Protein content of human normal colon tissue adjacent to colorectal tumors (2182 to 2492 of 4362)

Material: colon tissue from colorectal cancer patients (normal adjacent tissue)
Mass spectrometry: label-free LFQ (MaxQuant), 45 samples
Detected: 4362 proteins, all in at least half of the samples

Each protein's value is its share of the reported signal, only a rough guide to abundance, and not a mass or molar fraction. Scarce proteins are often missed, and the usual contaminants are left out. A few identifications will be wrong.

Mitochondrial dicarboxylate carrier (SLC25A10) [Q9UBX3]: 71 ppm; Large ribosomal subunit protein uL14m (MRPL14) [Q6P1L8]: 70 ppm; Ubiquilin-2 (UBQLN2) [Q9UHD9]: 70 ppm; Translocation protein SEC62 (SEC62) [Q99442]: 70 ppm; Superkiller complex protein 3 (SKIC3) [Q6PGP7]: 70 ppm; Hyaluronan and proteoglycan link protein 1 (HAPLN1) [P10915]: 70 ppm; Peptidyl-prolyl cis-trans isomerase FKBP11 (FKBP11) [Q9NYL4]: 70 ppm; Rap1 GTPase-GDP dissociation stimulator 1 (RAP1GDS1) [P52306]: 70 ppm; Damage-control phosphatase ARMT1 (ARMT1) [Q9H993]: 70 ppm; Macrophage mannose receptor 1 (MRC1) [P22897]: 70 ppm; Regulation of nuclear pre-mRNA domain-containing protein 1B (RPRD1B) [Q9NQG5]: 70 ppm; Ubiquitin-like-conjugating enzyme ATG3 (ATG3) [Q9NT62]: 70 ppm; Inositol polyphosphate 1-phosphatase (INPP1) [P49441]: 70 ppm; Mitochondrial potassium channel (CCDC51) [Q96ER9]: 70 ppm; Immunoglobulin kappa variable 1D-39 (IGKV1D-39/IGKV1-39) [P04432]: 69 ppm; (3R)-3-hydroxyacyl-CoA dehydrogenase (HSD17B8) [Q92506]: 69 ppm.
Complement factor I (CFI) [P05156]: 69 ppm; Small ribosomal subunit protein mS34 (MRPS34) [P82930]: 69 ppm; Grancalcin (GCA) [P28676]: 69 ppm; Sideroflexin-3 (SFXN3) [Q9BWM7]: 69 ppm; Procollagen-lysine,2-oxoglutarate 5-dioxygenase 1 (PLOD1) [Q02809]: 69 ppm; mRNA cap guanine-N(7) methyltransferase (RNMT) [O43148]: 69 ppm; Protein unc-45 homolog A (UNC45A) [Q9H3U1]: 69 ppm; Spermidine synthase (SRM) [P19623]: 69 ppm; Beta-1,3-galactosyltransferase 5 (B3GALT5) [Q9Y2C3]: 69 ppm; SNW domain-containing protein 1 (SNW1) [Q13573]: 69 ppm; Ubiquitin carboxyl-terminal hydrolase 9X (USP9X) [Q93008]: 69 ppm; COP9 signalosome complex subunit 6 (COPS6) [Q7L5N1]: 69 ppm; Secernin-1 (SCRN1) [Q12765]: 69 ppm; CapZ-interacting protein (RCSD1) [Q6JBY9]: 69 ppm; Vitamin K-dependent protein S (PROS1) [P07225]: 69 ppm; Hepatocyte growth factor-regulated tyrosine kinase substrate (HGS) [O14964]: 69 ppm.
Deoxyribose-phosphate aldolase (DERA) [Q9Y315]: 69 ppm; SPRY domain-containing protein 4 (SPRYD4) [Q8WW59]: 69 ppm; Dynein light chain Tctex-type 1 (DYNLT1) [P63172]: 69 ppm; UDP-N-acetylglucosamine--dolichyl-phosphate N-acetylglucosaminephosphotransferase (DPAGT1) [Q9H3H5]: 69 ppm; Solute carrier family 2, facilitated glucose transporter member 1 (SLC2A1) [P11166]: 69 ppm; Exosome complex component 10 (EXOSC10) [Q01780]: 69 ppm; Dystroglycan 1 (DAG1) [Q14118]: 69 ppm; Cytosolic Fe-S cluster assembly factor NUBP2 (NUBP2) [Q9Y5Y2]: 69 ppm; Neural cell adhesion molecule L1 (L1CAM) [P32004]: 69 ppm; Transmembrane protein 11, mitochondrial (TMEM11) [P17152]: 68 ppm; Chloride intracellular channel protein 2 (CLIC2) [O15247]: 68 ppm; Toll-interacting protein (TOLLIP) [Q9H0E2]: 68 ppm; Antigen peptide transporter 2 (TAP2) [Q03519]: 68 ppm; UPF0696 protein C11orf68 (C11orf68) [Q9H3H3]: 68 ppm; Cleavage and polyadenylation specificity factor subunit 6 (CPSF6) [Q16630]: 68 ppm; Glycylpeptide N-tetradecanoyltransferase 1 (NMT1) [P30419]: 68 ppm.
E3 ubiquitin-protein ligase TRIM21 (TRIM21) [P19474]: 68 ppm; NEDD8-activating enzyme E1 catalytic subunit (UBA3) [Q8TBC4]: 68 ppm; Ganglioside GM2 activator (GM2A) [P17900]: 68 ppm; Stabilin-1 (STAB1) [Q9NY15]: 68 ppm; Ubiquitin-like modifier-activating enzyme 5 (UBA5) [Q9GZZ9]: 68 ppm; Tapasin-related protein (TAPBPL) [Q9BX59]: 68 ppm; Carboxypeptidase M (CPM) [P14384]: 68 ppm; COP9 signalosome complex subunit 4 (COPS4) [Q9BT78]: 68 ppm; SAP domain-containing ribonucleoprotein (SARNP) [P82979]: 67 ppm; Protein scribble homolog (SCRIB) [Q14160]: 67 ppm; Fibronectin type-III domain-containing protein 3A (FNDC3A) [Q9Y2H6]: 67 ppm; N-sulphoglucosamine sulphohydrolase (SGSH) [P51688]: 67 ppm; Neutral amino acid transporter B(0) (SLC1A5) [Q15758]: 67 ppm; Polyribonucleotide nucleotidyltransferase 1, mitochondrial (PNPT1) [Q8TCS8]: 67 ppm; RUN and FYVE domain-containing protein 1 (RUFY1) [Q96T51]: 67 ppm; Claudin-7 (CLDN7) [O95471]: 67 ppm.
Transcription elongation factor A protein 1 (TCEA1) [P23193]: 67 ppm; Suppressor of tumorigenicity 14 protein (ST14) [Q9Y5Y6]: 67 ppm; BRI3-binding protein (BRI3BP) [Q8WY22]: 67 ppm; Cell adhesion molecule CEACAM1 (CEACAM1) [P13688]: 67 ppm; Serine/arginine-rich splicing factor 9 (SRSF9) [Q13242]: 67 ppm; Casein kinase I isoform alpha (CSNK1A1/CSNK1A1L) [P48729]: 67 ppm; Myotubularin (MTM1) [Q13496]: 67 ppm; 5-oxoprolinase (OPLAH) [O14841]: 67 ppm; Pre-mRNA-processing factor 6 (PRPF6) [O94906]: 67 ppm; Basal cell adhesion molecule (BCAM) [P50895]: 67 ppm; Dual specificity mitogen-activated protein kinase kinase 1 (MAP2K1) [Q02750]: 67 ppm; Small ribosomal subunit protein mS29 (DAP3) [P51398]: 66 ppm; Plexin-B2 (PLXNB2) [O15031]: 66 ppm; Lysophospholipid acyltransferase 5 (LPCAT3) [Q6P1A2]: 66 ppm; Replication protein A 14 kDa subunit (RPA3) [P35244]: 66 ppm; NADPH oxidase 2 (CYBB) [P04839]: 66 ppm.
2-oxoisovalerate dehydrogenase subunit alpha, mitochondrial (BCKDHA) [P12694]: 66 ppm; Developmentally-regulated GTP-binding protein 1 (DRG1) [Q9Y295]: 66 ppm; Sterol-4-alpha-carboxylate 3-dehydrogenase, decarboxylating (NSDHL) [Q15738]: 66 ppm; 17S U2 SnRNP complex component HTATSF1 (HTATSF1) [O43719]: 66 ppm; Large ribosomal subunit protein mL41 (MRPL41) [Q8IXM3]: 66 ppm; Methylosome protein WDR77 (WDR77) [Q9BQA1]: 66 ppm; Ribulose-phosphate 3-epimerase (RPE) [Q96AT9]: 66 ppm; Inositol 1,4,5-trisphosphate-gated calcium channel ITPR3 (ITPR3) [Q14573]: 66 ppm; Phospholipase B-like 1 (PLBD1) [Q6P4A8]: 66 ppm; SEC23-interacting protein (SEC23IP) [Q9Y6Y8]: 66 ppm; Small ribosomal subunit protein mS27 (MRPS27) [Q92552]: 66 ppm; Glutaredoxin-related protein 5, mitochondrial (GLRX5) [Q86SX6]: 66 ppm; ER membrane protein complex subunit 1 (EMC1) [Q8N766]: 66 ppm; Retinol-binding protein 1 (RBP1) [P09455]: 66 ppm; COMM domain-containing protein 2 (COMMD2) [Q86X83]: 66 ppm; Zinc finger ZZ-type and EF-hand domain-containing protein 1 (ZZEF1) [O43149]: 66 ppm.
Splicing factor 3B subunit 4 (SF3B4) [Q15427]: 65 ppm; WW domain-binding protein 2 (WBP2) [Q969T9]: 65 ppm; Heterogeneous nuclear ribonucleoprotein L-like (HNRNPLL) [Q8WVV9]: 65 ppm; Microtubule-associated protein RP/EB family member 3 (MAPRE3) [Q9UPY8]: 65 ppm; Charged multivesicular body protein 2a (CHMP2A) [O43633]: 65 ppm; DNA repair protein RAD50 (RAD50) [Q92878]: 65 ppm; Protein kinase C delta type (PRKCD) [Q05655]: 65 ppm; Protein sel-1 homolog 1 (SEL1L) [Q9UBV2]: 65 ppm; THO complex subunit 2 (THOC2) [Q8NI27]: 65 ppm; Bifunctional 3'-phosphoadenosine 5'-phosphosulfate synthase 1 (PAPSS1) [O43252]: 65 ppm; Protein FAM177A1 (FAM177A1) [Q8N128]: 65 ppm; Exportin-T (XPOT) [O43592]: 65 ppm; ABC-type organic anion transporter ABCA8 (ABCA8) [O94911]: 65 ppm; Complement factor D (CFD) [P00746]: 65 ppm; 4-galactosyl-N-acetylglucosaminide 3-alpha-L-fucosyltransferase FUT6 (FUT6) [P51993]: 65 ppm; TRIO and F-actin-binding protein (TRIOBP) [Q9H2D6]: 65 ppm.
Charged multivesicular body protein 1b (CHMP1B) [Q7LBR1]: 65 ppm; Replication protein A 32 kDa subunit (RPA2) [P15927]: 65 ppm; Transmembrane protein 33 (TMEM33) [P57088]: 64 ppm; Tudor domain-containing protein 7 (TDRD7) [Q8NHU6]: 64 ppm; Glutathione hydrolase 5 proenzyme (GGT5) [P36269]: 64 ppm; Mitofusin-2 (MFN2) [O95140]: 64 ppm; Transcriptional regulator protein Pur-beta (PURB) [Q96QR8]: 64 ppm; Serine/threonine-protein phosphatase 2A 55 kDa regulatory subunit B alpha isoform (PPP2R2A) [P63151]: 64 ppm; Pyruvate dehydrogenase phosphatase regulatory subunit, mitochondrial (PDPR) [Q8NCN5]: 64 ppm; Serine/threonine-protein phosphatase 2A 56 kDa regulatory subunit epsilon isoform (PPP2R5E) [Q16537]: 64 ppm; Ragulator complex protein LAMTOR3 (LAMTOR3) [Q9UHA4]: 64 ppm; Double-stranded RNA-specific adenosine deaminase (ADAR) [P55265]: 64 ppm; Transmembrane protein 256 (TMEM256) [Q8N2U0]: 64 ppm; von Willebrand factor A domain-containing protein 8 (VWA8) [A3KMH1]: 64 ppm; Bisphosphoglycerate mutase (BPGM) [P07738]: 64 ppm; 5'-AMP-activated protein kinase subunit gamma-1 (PRKAG1) [P54619]: 64 ppm.
Neutral cholesterol ester hydrolase 1 (NCEH1) [Q6PIU2]: 64 ppm; Peptidyl-prolyl cis-trans isomerase-like 3 (PPIL3) [Q9H2H8]: 64 ppm; Cell adhesion molecule 3 (CADM3) [Q8N126]: 64 ppm; N-acylethanolamine-hydrolyzing acid amidase (NAAA) [Q02083]: 64 ppm; Electrogenic aspartate/glutamate antiporter SLC25A12, mitochondrial (SLC25A12) [O75746]: 64 ppm; Striatin (STRN) [O43815]: 64 ppm; Misshapen-like kinase 1 (MINK1) [Q8N4C8]: 64 ppm; Laminin subunit alpha-3 (LAMA3) [Q16787]: 64 ppm; Protein PRRC1 (PRRC1) [Q96M27]: 64 ppm; Calretinin (CALB2) [P22676]: 64 ppm; Diacylglycerol O-acyltransferase 1 (DGAT1) [O75907]: 64 ppm; NEDD8-activating enzyme E1 regulatory subunit (NAE1) [Q13564]: 63 ppm; AP-1 complex subunit sigma-1A (AP1S1) [P61966]: 63 ppm; SH3 domain-binding protein 1 (SH3BP1) [Q9Y3L3]: 63 ppm; B-cell receptor-associated protein 29 (BCAP29) [Q9UHQ4]: 63 ppm; Lactotransferrin (LTF) [P02788]: 63 ppm.
Programmed cell death protein 5 (PDCD5) [O14737]: 63 ppm; C-terminal-binding protein 1 (CTBP1) [Q13363]: 63 ppm; Plasma membrane calcium-transporting ATPase 1 (ATP2B1) [P20020]: 63 ppm; Adenosine 5'-monophosphoramidase HINT3 (HINT3) [Q9NQE9]: 63 ppm; Exocyst complex component 7 (EXOC7) [Q9UPT5]: 63 ppm; Peptidyl-prolyl cis-trans isomerase D (PPID) [Q08752]: 62 ppm; Acyl-coenzyme A thioesterase 11 (ACOT11) [Q8WXI4]: 62 ppm; Large ribosomal subunit protein mL38 (MRPL38) [Q96DV4]: 62 ppm; Serum paraoxonase/arylesterase 1 (PON1) [P27169]: 62 ppm; Dual specificity protein phosphatase 3 (DUSP3) [P51452]: 62 ppm; Complex I assembly factor ACAD9, mitochondrial (ACAD9) [Q9H845]: 62 ppm; Glycerol-3-phosphate dehydrogenase [NAD(+)], cytoplasmic (GPD1) [P21695]: 62 ppm; Multiple coagulation factor deficiency protein 2 (MCFD2) [Q8NI22]: 62 ppm; Ubiquilin-1 (UBQLN1) [Q9UMX0]: 62 ppm; 1-acyl-sn-glycerol-3-phosphate acyltransferase gamma (AGPAT3) [Q9NRZ7]: 62 ppm; Gamma-soluble NSF attachment protein (NAPG) [Q99747]: 62 ppm.
Sister chromatid cohesion protein PDS5 homolog B (PDS5B) [Q9NTI5]: 62 ppm; Retinol-binding protein 4 (RBP4) [P02753]: 62 ppm; Unconventional myosin-Ie (MYO1E) [Q12965]: 62 ppm; V-type proton ATPase subunit d 1 (ATP6V0D1) [P61421]: 62 ppm; Coiled-coil domain-containing protein 93 (CCDC93) [Q567U6]: 62 ppm; Cell cycle control protein 50B (TMEM30B) [Q3MIR4]: 62 ppm; Maleylacetoacetate isomerase (GSTZ1) [O43708]: 62 ppm; Golgi-associated PDZ and coiled-coil motif-containing protein (GOPC) [Q9HD26]: 62 ppm; Eukaryotic translation elongation factor 1 epsilon-1 (EEF1E1) [O43324]: 62 ppm; Uridine 5'-monophosphate synthase (UMPS) [P11172]: 62 ppm; Succinate dehydrogenase [ubiquinone] cytochrome b small subunit, mitochondrial (SDHD) [O14521]: 62 ppm; UDP-glucuronosyltransferase 1A10 (UGT1A10) [Q9HAW8]: 62 ppm; cAMP-dependent protein kinase type II-beta regulatory subunit (PRKAR2B) [P31323]: 62 ppm; Probable E3 ubiquitin-protein ligase HERC4 (HERC4) [Q5GLZ8]: 62 ppm; Vacuolar protein sorting-associated protein 18 homolog (VPS18) [Q9P253]: 62 ppm; Protein phosphatase methylesterase 1 (PPME1) [Q9Y570]: 61 ppm.
Dermatopontin (DPT) [Q07507]: 61 ppm; Protein PBDC1 (PBDC1) [Q9BVG4]: 61 ppm; Density-regulated protein (DENR) [O43583]: 61 ppm; Zinc transporter 7 (SLC30A7) [Q8NEW0]: 61 ppm; Transcription factor BTF3 homolog 4 (BTF3L4) [Q96K17]: 61 ppm; TATA-binding protein-associated factor 2N (TAF15) [Q92804]: 61 ppm; NAD(P)H dehydrogenase [quinone] 1 (NQO1) [P15559]: 61 ppm; FGGY carbohydrate kinase domain-containing protein (FGGY) [Q96C11]: 61 ppm; Synapse-associated protein 1 (SYAP1) [Q96A49]: 61 ppm; Mitochondrial import inner membrane translocase subunit TIM50 (TIMM50) [Q3ZCQ8]: 61 ppm; Glucosamine 6-phosphate N-acetyltransferase (GNPNAT1) [Q96EK6]: 61 ppm; Actin nucleation-promoting factor WASL (WASL) [O00401]: 61 ppm; ATP-dependent RNA helicase DDX42 (DDX42) [Q86XP3]: 61 ppm; Nucleolar RNA helicase 2 (DDX21) [Q9NR30]: 61 ppm; Asparaginyl-tRNA synthetase (NARS2) [Q96I59]: 61 ppm; Vesicle-associated membrane protein 8 (VAMP8) [Q9BV40]: 61 ppm.
Histone deacetylase 2 (HDAC2) [Q92769]: 61 ppm; Cullin-1 (CUL1) [Q13616]: 61 ppm; Leucine-rich alpha-2-glycoprotein (LRG1) [P02750]: 61 ppm; Proteasome activator complex subunit 3 (PSME3) [P61289]: 61 ppm; Metaxin-2 (MTX2) [O75431]: 61 ppm; Cytochrome c oxidase assembly protein COX20, mitochondrial (COX20) [Q5RI15]: 61 ppm; Kinesin light chain 4 (KLC4) [Q9NSK0]: 61 ppm; CGG triplet repeat-binding protein 1 (CGGBP1) [Q9UFW8]: 61 ppm; Calcineurin B homologous protein 1 (CHP1) [Q99653]: 61 ppm; Ras-related protein Rab-3D (RAB3D) [O95716]: 61 ppm; Four and a half LIM domains protein 2 (FHL2) [Q14192]: 61 ppm; D-3-phosphoglycerate dehydrogenase (PHGDH) [O43175]: 61 ppm; N-acetylglucosamine-6-sulfatase (GNS) [P15586]: 61 ppm; Torsin-1A-interacting protein 1 (TOR1AIP1) [Q5JTV8]: 61 ppm; Ras-related protein Rab-32 (RAB32) [Q13637]: 61 ppm; Pseudouridine-5'-phosphatase (PUDP) [Q08623]: 61 ppm.
PDZ domain-containing protein GIPC2 (GIPC2) [Q8TF65]: 61 ppm; Ubiquitin-like modifier-activating enzyme ATG7 (ATG7) [O95352]: 61 ppm; Neutrophil gelatinase-associated lipocalin (LCN2) [P80188]: 61 ppm; Nucleolar and coiled-body phosphoprotein 1 (NOLC1) [Q14978]: 61 ppm; Large ribosomal subunit protein uL2m (MRPL2) [Q5T653]: 61 ppm; Glutaryl-CoA dehydrogenase, mitochondrial (GCDH) [Q92947]: 61 ppm; ATP-dependent RNA helicase DDX19B (DDX19B) [Q9UMR2]: 61 ppm; EGF-containing fibulin-like extracellular matrix protein 1 (EFEMP1) [Q12805]: 61 ppm; F-actin-uncapping protein LRRC16A (CARMIL1) [Q5VZK9]: 60 ppm; Methionine aminopeptidase 2 (METAP2) [P50579]: 60 ppm; DNA-directed RNA polymerases I, II, and III subunit RPABC1 (POLR2E) [P19388]: 60 ppm; Anamorsin (CIAPIN1) [Q6FI81]: 60 ppm; Golgin subfamily A member 4 (GOLGA4) [Q13439]: 60 ppm; Death-associated protein kinase 3 (DAPK3) [O43293]: 60 ppm; Protein canopy homolog 3 (CNPY3) [Q9BT09]: 60 ppm; FAST kinase domain-containing protein 4 (TBRG4) [Q969Z0]: 60 ppm.
Carbonyl reductase [NADPH] 3 (CBR3) [O75828]: 60 ppm; Monocarboxylate transporter 4 (SLC16A3) [O15427]: 60 ppm; Diphosphomevalonate decarboxylase (MVD) [P53602]: 60 ppm; Transcription elongation regulator 1 (TCERG1) [O14776]: 60 ppm; 5'(3')-deoxyribonucleotidase, cytosolic type (NT5C) [Q8TCD5]: 60 ppm; Xanthine dehydrogenase/oxidase (XDH) [P47989]: 60 ppm; Mitochondrial antiviral-signaling protein (MAVS) [Q7Z434]: 60 ppm; Cadherin-13 (CDH13) [P55290]: 60 ppm; Active breakpoint cluster region-related protein (ABR) [Q12979]: 60 ppm; Large ribosomal subunit protein bL20m (MRPL20) [Q9BYC9]: 60 ppm; Coxsackievirus and adenovirus receptor (CXADR) [P78310]: 60 ppm; ATPase family AAA domain-containing protein 3A (ATAD3A) [Q9NVI7]: 60 ppm; RNA-binding protein 3 (RBM3) [P98179]: 60 ppm; Acetyl-CoA carboxylase 1 (ACACA) [Q13085]: 60 ppm; 1-phosphatidylinositol 4,5-bisphosphate phosphodiesterase gamma-2 (PLCG2) [P16885]: 60 ppm; Proteasome adapter and scaffold protein ECM29 (ECPAS) [Q5VYK3]: 59 ppm.
Small ribosomal subunit protein uS7m (MRPS7) [Q9Y2R9]: 59 ppm; Cytoskeleton-associated protein 5 (CKAP5) [Q14008]: 59 ppm; Cyclic GMP-AMP phosphodiesterase SMPDL3A (SMPDL3A) [Q92484]: 59 ppm; Heme oxygenase 1 (HMOX1) [P09601]: 59 ppm; COP9 signalosome complex subunit 1 (GPS1) [Q13098]: 59 ppm; BRISC complex subunit Abraxas 2 (ABRAXAS2) [Q15018]: 59 ppm; Protein diaphanous homolog 2 (DIAPH2) [O60879]: 59 ppm; Ena/VASP-like protein (EVL) [Q9UI08]: 59 ppm; Large ribosomal subunit protein mL39 (MRPL39) [Q9NYK5]: 59 ppm; Holocytochrome c-type synthase (HCCS) [P53701]: 59 ppm; Thymocyte nuclear protein 1 (THYN1) [Q9P016]: 59 ppm; Galactose-1-phosphate uridylyltransferase (GALT) [P07902]: 59 ppm; Syntaxin-binding protein 5 (STXBP5) [Q5T5C0]: 59 ppm; Zinc finger CCHC domain-containing protein 8 (ZCCHC8) [Q6NZY4]: 59 ppm; Large ribosomal subunit protein uL11m (MRPL11) [Q9Y3B7]: 59 ppm; Thimet oligopeptidase (THOP1) [P52888]: 59 ppm.
Ubiquitin domain-containing protein UBFD1 (UBFD1) [O14562]: 59 ppm; Nucleolysin TIAR (TIAL1) [Q01085]: 59 ppm; Kynurenine--oxoglutarate transaminase 3 (KYAT3) [Q6YP21]: 59 ppm; Transmembrane emp24 domain-containing protein 3 (TMED3) [Q9Y3Q3]: 59 ppm; Ketimine reductase mu-crystallin (CRYM) [Q14894]: 59 ppm; Microtubule-associated protein RP/EB family member 2 (MAPRE2) [Q15555]: 59 ppm; Mixed lineage kinase domain-like protein (MLKL) [Q8NB16]: 59 ppm; Ragulator complex protein LAMTOR1 (LAMTOR1) [Q6IAA8]: 59 ppm; Epithelial splicing regulatory protein 1 (ESRP1) [Q6NXG1]: 58 ppm; Heme oxygenase 2 (HMOX2) [P30519]: 58 ppm; Prefoldin subunit 1 (PFDN1) [O60925]: 58 ppm; eIF5-mimic protein 1 (BZW2) [Q9Y6E2]: 58 ppm; Protein HID1 (HID1) [Q8IV36]: 58 ppm; Angiogenin (ANG) [P03950]: 58 ppm; Inositol 1,4,5-trisphosphate receptor-interacting protein (ITPRIP) [Q8IWB1]: 58 ppm; H/ACA ribonucleoprotein complex subunit 1 (GAR1) [Q9NY12]: 58 ppm.
Retinoid-inducible serine carboxypeptidase (SCPEP1) [Q9HB40]: 58 ppm; Citramalyl-CoA lyase, mitochondrial (CLYBL) [Q8N0X4]: 58 ppm; Tryptophan--tRNA ligase, mitochondrial (WARS2) [Q9UGM6]: 58 ppm; Apoptotic chromatin condensation inducer in the nucleus (ACIN1) [Q9UKV3]: 58 ppm; AH receptor-interacting protein (AIP) [O00170]: 58 ppm; SH3 domain-binding glutamic acid-rich-like protein 2 (SH3BGRL2) [Q9UJC5]: 58 ppm; Septin-8 (SEPTIN8) [Q92599]: 58 ppm; Serine/threonine-protein kinase TAO3 (TAOK3) [Q9H2K8]: 58 ppm; Eukaryotic translation initiation factor 4 gamma 2 (EIF4G2) [P78344]: 58 ppm; Iron-sulfur cluster assembly enzyme ISCU (ISCU) [Q9H1K1]: 58 ppm; Glycine amidinotransferase, mitochondrial (GATM) [P50440]: 58 ppm; Exportin-7 (XPO7) [Q9UIA9]: 57 ppm; 3-hydroxyanthranilate 3,4-dioxygenase (HAAO) [P46952]: 57 ppm; CCR4-NOT transcription complex subunit 1 (CNOT1) [A5YKK6]: 57 ppm; Lysosomal acid lipase/cholesteryl ester hydrolase (LIPA) [P38571]: 57 ppm; Melanophilin (MLPH) [Q9BV36]: 57 ppm.
Nicastrin (NCSTN) [Q92542]: 57 ppm; Large ribosomal subunit protein uL4m (MRPL4) [Q9BYD3]: 57 ppm; Tyrosine-protein kinase SYK (SYK) [P43405]: 57 ppm; Rho guanine nucleotide exchange factor 1 (ARHGEF1) [Q92888]: 57 ppm; Peptidyl-prolyl cis-trans isomerase-like 1 (PPIL1) [Q9Y3C6]: 57 ppm; RAB11-binding protein RELCH (RELCH) [Q9P260]: 57 ppm; E3 ubiquitin-protein ligase RNF213 (RNF213) [Q63HN8]: 57 ppm; Cullin-5 (CUL5) [Q93034]: 57 ppm; Peroxisomal membrane protein 11B (PEX11B) [O96011]: 57 ppm; V-type proton ATPase 116 kDa subunit a 3 (TCIRG1) [Q13488]: 57 ppm; RNA cytosine C(5)-methyltransferase NSUN2 (NSUN2) [Q08J23]: 57 ppm; DCN1-like protein 1 (DCUN1D1) [Q96GG9]: 57 ppm; Immunoglobulin kappa variable 2-24 (IGKV2-24/IGKV2D-24) [A0A0C4DH68]: 57 ppm; Trans-Golgi network integral membrane protein 2 (TGOLN2) [O43493]: 57 ppm; 182 kDa tankyrase-1-binding protein (TNKS1BP1) [Q9C0C2]: 57 ppm; Queuine tRNA-ribosyltransferase catalytic subunit 1 (QTRT1) [Q9BXR0]: 57 ppm.
Protein kinase C alpha type (PRKCA) [P17252]: 57 ppm; Serine palmitoyltransferase 1 (SPTLC1) [O15269]: 57 ppm; TBC1 domain family member 5 (TBC1D5) [Q92609]: 57 ppm; Glia maturation factor gamma (GMFG) [O60234]: 57 ppm; Small glutamine-rich tetratricopeptide repeat-containing protein alpha (SGTA) [O43765]: 57 ppm; Mevalonate kinase (MVK) [Q03426]: 56 ppm; 4-aminobutyrate aminotransferase, mitochondrial (ABAT) [P80404]: 56 ppm.